**LRRC14, Leucine rich repeat containing 14, Sus scrofa**

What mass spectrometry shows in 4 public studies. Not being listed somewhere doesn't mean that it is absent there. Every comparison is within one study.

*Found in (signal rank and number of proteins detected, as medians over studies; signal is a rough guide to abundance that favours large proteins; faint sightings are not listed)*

- peripheral blood mononuclear cells: #1900 of 2800 (1 study)
- stomach pylorus: #2100 of 3000 (1 study)
- pituitary gland: #4400 of 6400 (1 study)

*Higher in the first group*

- longissimus dorsi muscle of small-body Lijiang pigs | 6 months vs 0 months old, small-body Lijiang pigs | 2.6-fold (n=3)